# pgl 6-phosphogluconolactonase, Pseudomonas aeruginosa [Q9X2N2]

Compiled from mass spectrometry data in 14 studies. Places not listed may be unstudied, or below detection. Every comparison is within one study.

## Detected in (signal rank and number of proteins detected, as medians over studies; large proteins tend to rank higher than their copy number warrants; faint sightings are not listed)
- cultured cells (Pseudomonas aeruginosa with Pseudomonas phage phiKZ): #900 of 3300 (1 study)
- cultured cells: #880 of 2800 (13 studies, middle half 590 to 980)
- intracellular in epithelial cells (Pseudomonas aeruginosa with Homo sapiens): #1200 of 4200 (1 study)

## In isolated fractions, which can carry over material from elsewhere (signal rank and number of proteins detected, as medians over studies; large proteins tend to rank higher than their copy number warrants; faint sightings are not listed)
- cultured cells, soluble fraction: #580 of 2200 (1 study)

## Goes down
- hydrogen peroxide (2 h) vs untreated 2 h control [Pseudomonas aeruginosa clinical isolate LESB58 grown in cation-adjusted Mueller-Hinton broth]: 1.5-fold (n=4)
- carbenicillin (4 h) vs untreated 4 h control [Pseudomonas aeruginosa clinical isolate LESB58 grown in cation-adjusted Mueller-Hinton broth]: 1.6-fold (n=4)
- nutrient-replete growth vs 48 h nitrogen starvation [Pseudomonas aeruginosa UCBPP-PA14 cells in MOPS minimal medium]: 2.8-fold (n=4)